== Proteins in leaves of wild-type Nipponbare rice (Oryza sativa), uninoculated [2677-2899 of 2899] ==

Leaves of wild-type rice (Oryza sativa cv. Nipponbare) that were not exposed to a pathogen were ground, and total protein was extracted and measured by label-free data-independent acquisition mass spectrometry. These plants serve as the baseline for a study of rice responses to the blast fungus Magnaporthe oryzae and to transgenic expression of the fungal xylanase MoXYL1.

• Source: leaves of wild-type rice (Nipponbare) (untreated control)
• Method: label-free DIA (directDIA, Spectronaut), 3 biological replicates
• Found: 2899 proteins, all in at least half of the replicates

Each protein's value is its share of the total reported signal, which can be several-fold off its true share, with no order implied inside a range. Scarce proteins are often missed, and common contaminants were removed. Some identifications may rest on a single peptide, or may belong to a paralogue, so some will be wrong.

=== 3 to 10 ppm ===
Protein argonaute 13 (AGO13/MEL1); RAP domain-containing protein, chloroplastic (AL1); Auxin response factor 4 (ARF4); Acyl transferase 4 (AT4); Heat shock 70 kDa protein BIP2 (BIP2); Cytochrome c (CC-1); Beta-fructofuranosidase, insoluble isoenzyme 4 (CIN4); Coatomer subunit zeta-2 (COPZ2); Calcium-dependent protein kinase 18 (CPK18); Cysteine-rich receptor-like protein kinase 6 (CRK6); Cellulose synthase-like protein E6 (CSLE6); Diacylglycerol O-acyltransferase 1-1 (DGAT1-1); Diacylglycerol kinase 1 (DGK1); Polycomb group protein FIE1 (FIE2).
Protein GAMETE CELL DEFECTIVE 1, mitochondrial (GCD1); Very-long-chain aldehyde decarbonylase GL1-9 (GL1-9); L-galactono-1,4-lactone dehydrogenase 2, mitochondrial (GLDH2); Glutamate receptor 3.1 (GLR3.1); Probable potassium transporter 15 (HAK15); Heat stress transcription factor A-1 (HSFA1); Heat stress transcription factor B-2a (HSFB2A); Kinesin-like protein KIN-14H (KIN14H); Kinesin-like protein KIN-7D, chloroplastic (KIN7D); Kinesin-like protein KIN-7H (KIN7H); Kinesin-like protein KIN-UB (KINUB); Ent-sandaracopimara-8(14),15-diene synthase, chloroplastic (KSL10); DNA-directed RNA polymerase subunit (LOC_Os03g01230); Nascent polypeptide-associated complex subunit beta (LOC_Os03g01910).
Os03g0124300 protein (LOC_Os03g03290); Bromodomain containing protein, expressed (LOC_Os03g03870); Ubiquitin family protein, expressed (LOC_Os03g03920); Cytochrome P450 family protein, expressed (LOC_Os03g04680); Transposon protein, putative, CACTA, En/Spm sub-class, expressed (LOC_Os03g05830); Expressed protein (LOC_Os03g06980); Os03g0179000 protein (LOC_Os03g08140); Nucleotidyltransferase domain containing protein, expressed (LOC_Os03g11240); Digalactosyldiacylglycerol synthase 2, chloroplastic (LOC_Os03g11560); Small nuclear ribonucleoprotein Sm D3 (LOC_Os03g13760); Os03g0242900 protein (LOC_Os03g13930); G-patch domain containing protein, expressed (LOC_Os03g14860); FAR1 family protein, expressed (LOC_Os03g15040); Expressed protein (LOC_Os03g15390).
Os03g0263500 protein (LOC_Os03g15700); Expressed protein (LOC_Os03g17050); Os03g0281500 protein (LOC_Os03g17300); Os03g0300300 protein (LOC_Os03g18840); Heavy metal-associated domain containing protein, expressed (LOC_Os03g22490); JmjC domain containing protein, expressed (LOC_Os03g22540); Expressed protein (LOC_Os03g22560); Cytochrome P450 family protein, expressed (LOC_Os03g25480); Os03g0385900 protein (LOC_Os03g26860); Retrotransposon, putative, centromere-specific (LOC_Os03g30030); MAP3K-like protein kinase, putative, expressed (LOC_Os03g30130); Peroxidase 2, putative, expressed (LOC_Os03g32050); MATE efflux family protein, expressed (LOC_Os03g37470); Expressed protein (LOC_Os03g39830).
Zinc finger, C3HC4 type (RING finger) containing protein (LOC_Os03g43360); DIRP family protein, expressed (LOC_Os03g43800); mitogen-activated protein kinase kinase kinase (LOC_Os03g49640); Os03g0712300 protein (LOC_Os03g50440); RRM-containing protein, putative, expressed (LOC_Os03g50560); non-specific serine/threonine protein kinase (LOC_Os03g50810); Cytochrome c oxidase assembly protein ctaG, putative, expressed (LOC_Os03g50940); non-specific serine/threonine protein kinase (LOC_Os03g52794); Deoxyhypusine synthase, putative, expressed (LOC_Os03g52970); U5 small nuclear ribonucleoprotein 200 kDa helicase (LOC_Os03g53220); WD-40 repeat family protein, putative, expressed (LOC_Os03g53280); Protein-lysine N-methyltransferase LOC_Os03g53890 (LOC_Os03g53890); Expressed protein (LOC_Os03g54910); Cytochrome P450 81E1, putative, expressed (LOC_Os03g55250).
non-specific serine/threonine protein kinase (LOC_Os03g56270); Transposon protein, putative, Mutator sub-class (LOC_Os03g56360); tRNA (guanine(26)-N(2))-dimethyltransferase (LOC_Os03g57280); Nodulin family protein, putative, expressed (LOC_Os03g58580); Expressed protein (LOC_Os03g58740); S-acyltransferase (LOC_Os03g58960); Calreticulin (LOC_Os03g61670); Os03g0850700 protein (LOC_Os03g63370); RING-type E3 ubiquitin transferase (LOC_Os10g13670); UMUC-like DNA repair family protein, putative (LOC_Os10g21020); Expressed protein (LOC_Os10g25200); Expressed protein (LOC_Os10g26660); Expressed protein (LOC_Os10g26670); Transposon protein, putative, CACTA, En/Spm sub-class, expressed (LOC_Os10g29560).
non-specific serine/threonine protein kinase (LOC_Os10g30600); Midasin (LOC_Os10g31864); GDSL-like Lipase/Acylhydrolase family protein, expressed (LOC_Os10g32580); Os10g0471400 protein (LOC_Os10g33290); Os10g0490800 protein (LOC_Os10g34910); phospholipase D (LOC_Os10g38060); Amine oxidase, flavin-containing family protein, expressed (LOC_Os10g38850); Expressed protein (LOC_Os10g39910); Chloroplast outer membrane protein, putative, expressed (LOC_Os10g40110); Os11g0102600 protein (LOC_Os11g01170); peroxidase (LOC_Os11g02100); Sulfotransferase (LOC_Os11g04530); PHD-finger family protein, expressed (LOC_Os11g05130); Ribosomal protein L24, putative (LOC_Os11g05370).
ABC transporter C family member 13 (LOC_Os11g05700); Harpin-induced protein 1 (Hin1), putative (LOC_Os11g05860); Expressed protein (LOC_Os11g06810); CBS domain-containing protein, putative, expressed (LOC_Os11g06930); ATP-dependent protease La, putative (LOC_Os11g11210); Expressed protein (LOC_Os11g13870); Expressed protein (LOC_Os11g29700); Uncharacterized protein (LOC_Os11g32450); Os11g0555600 protein (LOC_Os11g35220); Leucine Rich Repeat family protein, expressed (LOC_Os11g38580); Peptidyl-prolyl cis-trans isomerase (LOC_Os11g38990); Expressed protein (LOC_Os11g40200); Os11g0620000 protein (LOC_Os11g40500); RING-type E3 ubiquitin transferase (LOC_Os11g41140).
Retrotransposon protein, putative, Ty3-gypsy subclass (LOC_Os11g44640); EAP30 family protein (LOC_Os11g44790); NB-ARC domain containing protein, expressed (LOC_Os11g45790); Os12g0116000 protein (LOC_Os12g02390); Heterogeneous nuclear ribonucleoprotein, putative, expressed (LOC_Os12g03710); Os12g0143200 protein (LOC_Os12g04930); Calmodulin-binding family protein, putative, expressed (LOC_Os12g05420); CCR4-NOT transcription complex subunit 11 (LOC_Os12g09610); Expressed protein (LOC_Os12g10700); NADP-dependent oxidoreductase P1, putative, expressed (LOC_Os12g12590); NB-ARC domain containing protein, expressed (LOC_Os12g13550); DNA polymerase alpha subunit B (LOC_Os12g13950); Os12g0249900 protein (LOC_Os12g14699); Endonuclease/Exonuclease/phosphatase family protein, expressed (LOC_Os12g22620).
phosphoserine phosphatase (LOC_Os12g31820); WRKY transcription factor WRKY24 (LOC_Os12g32250); Expressed protein (LOC_Os12g34880); Leo1, expressed (LOC_Os12g38970); Os12g0617800 protein (LOC_Os12g42300); Mov34/MPN/PAD-1 family protein, expressed (LOC_Os12g42730); Alpha-amylase/trypsin inhibitor, putative, expressed (LOC_Os12g43490); Expressed protein (LOC_Os12g43880); Linoleate 9S-lipoxygenase 2 (LOX1.1); Magnesium transporter MRS2-B (MRS2-B); Nicotianamine synthase 1 (NAS1); Protein NINJA homolog 1 (NINJA1); Probable GTP-binding protein OBGM, mitochondrial (OBGM); Zinc finger CCCH domain-containing protein 5 (Os01g0257400).
DEAD-box ATP-dependent RNA helicase 26 (Os01g0618500); Zinc finger CCCH domain-containing protein 11 (Os01g0834700); Auxin transporter-like protein 1 (Os01g0856500/Os05g0447200); Thioredoxin Y, chloroplastic (Os01g0963400); Lysine-specific histone demethylase 1 homolog 1 (Os02g0755200); Probable protein phosphatase 2C 27 (Os02g0799000); B3 domain-containing protein Os03g0184500 (Os03g0184500); Probable glucuronosyltransferase Os03g0287800 (Os03g0287800); Maltose excess protein 1-like, chloroplastic (Os04g0602400); Zinc finger CCCH domain-containing protein 33 (Os05g0128200); Putative GDP-L-fucose synthase 2 (Os06g0652300); DEAD-box ATP-dependent RNA helicase 53 (Os07g0143700); Probable protein phosphatase 2C 64 (Os07g0566200); DEAD-box ATP-dependent RNA helicase 7 (Os09g0520700).
Polyamine oxidase 3 (PAO3); Esterase PIR7B (PIR7B); Peptide-N(4)-(N-acetyl-beta-glucosaminyl)asparagine amidase (PNG1); Protein arginine N-methyltransferase PRMT10 (PRMT10); Sulfhydryl oxidase 1 (QSOX1); Replication protein A 70 kDa DNA-binding subunit A (RPA1A); Replication protein A 14 kDa subunit (RPA3); Probable serine acetyltransferase 5 (SAT5); Secretory carrier-associated membrane protein 4 (SCAMP4); SKP1-like protein 20 (SKP20); Squamosa promoter-binding-like protein 13 (SPL13); Squamosa promoter-binding-like protein 6 (SPL6); Signal recognition particle 19 kDa protein (SRP19); S-adenosyl-L-methionine-dependent tRNA 4-demethylwyosine synthase (TYW1).
UDP-glucose 6-dehydrogenase 4 (UGD4).

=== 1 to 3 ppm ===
Calcium-transporting ATPase 3, plasma membrane-type (ACA3); Ribosome biogenesis protein BOP1 homolog (BOP1); Probable cinnamyl alcohol dehydrogenase 6 (CAD6); Chitinase 1 (Cht1); Glucomannan 4-beta-mannosyltransferase 1 (CSLA1); Formin-like protein 14 (FH14); Potassium transporter 23 (HAK23); 16.0 kDa heat shock protein, peroxisomal (HSP16.0); Got1-like family protein, expressed (LOC_Os03g11100); Transposon protein, putative, unclassified, expressed (LOC_Os03g15010); Rab3 GTPase-activating protein catalytic subunit (LOC_Os03g18440); Dirigent protein (LOC_Os03g28190); GDSL-like Lipase/Acylhydrolase family protein, expressed (LOC_Os03g47940); Myosin family protein, putative, expressed (LOC_Os03g53660); Os03g0860900 protein (LOC_Os03g64300); NB-ARC domain containing protein, expressed (LOC_Os10g04180); Os10g0330400 protein (LOC_Os10g18370); Nucleoside phosphatase family protein, putative, expressed (LOC_Os10g21000); Os10g0438000 protein (LOC_Os10g30190).
Heavy metal-associated domain containing protein, expressed (LOC_Os10g30450); Expressed protein (LOC_Os10g30860); Expressed protein (LOC_Os10g36400); Os11g0102700 protein (LOC_Os11g01180); Expressed protein (LOC_Os11g11020); Expressed protein (LOC_Os11g16390); RING-type E3 ubiquitin transferase (LOC_Os11g18947); Expressed protein (LOC_Os11g32160); NB-ARC domain containing protein, expressed (LOC_Os11g42040); Harpin-induced protein 1 containing protein, expressed (LOC_Os12g02700); Heavy metal-associated domain containing protein, expressed (LOC_Os12g23280); Mannan endo-1,4-beta-mannosidase 1 (MAN1); Probable glycerol-3-phosphate dehydrogenase [NAD(+)] 1, cytosolic (Os01g0939600); DEAD-box ATP-dependent RNA helicase 58, chloroplastic (Os01g0970600); Pyruvate dehydrogenase E1 component subunit alpha-2, mitochondrial (Os06g0246500); Glycerol-3-phosphate dehydrogenase [NAD(+)], chloroplastic (Os07g0229800); Zinc finger CCCH domain-containing protein 55 (Os08g0135800); Probable 1-acylglycerol-3-phosphate O-acyltransferase (Os09g0520200); Proteasome subunit beta type-3 (PBC1).
Transcription factor PCF2 (PCF2); Large ribosomal subunit protein eL20 (RPL18A).

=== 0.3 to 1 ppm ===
CMP-sialic acid transporter 2 (CSTLP2); Heme oxygenase 1, chloroplastic (HO1); Adenosine-5'-phosphosulfate kinase, putative (LOC_Os03g10500); NB-ARC domain containing protein, expressed (LOC_Os03g48320); Expressed protein (LOC_Os03g61140); Uncharacterized protein (LOC_Os10g31300); Os10g0544500 protein (LOC_Os10g39760); Expressed protein (LOC_Os11g38250); Nodulin family protein, putative, expressed (LOC_Os12g29950); Retrotransposon protein, putative, Ty3-gypsy subclass (LOC_Os12g39610); Flowering-promoting factor 1-like protein 2 (Os01g0933500); Stearoyl-[acyl-carrier-protein] 9-desaturase 5, chloroplastic (Os04g0379900); Protein SUPPRESSOR OF GENE SILENCING 3 homolog (SGS3).

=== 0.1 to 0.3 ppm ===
Lipoxygenase 2.1, chloroplast, putative (LOC_Os12g37320).